## Myosin heavy chain 13 (Myh13), Rattus norvegicus

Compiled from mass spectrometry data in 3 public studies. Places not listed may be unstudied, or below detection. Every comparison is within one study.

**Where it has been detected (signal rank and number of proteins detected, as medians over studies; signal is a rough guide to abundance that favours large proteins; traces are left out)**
• skeletal muscle	rank 130 of 3400 (1 study)
• plantaris muscle	rank 170 of 1100 (1 study)

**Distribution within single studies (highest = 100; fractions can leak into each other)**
• skeletal muscle 100

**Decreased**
• Tbx18 transduction vs GFP transduction, in neonatal rat ventricular myocytes in culture: 1.4× (n=5)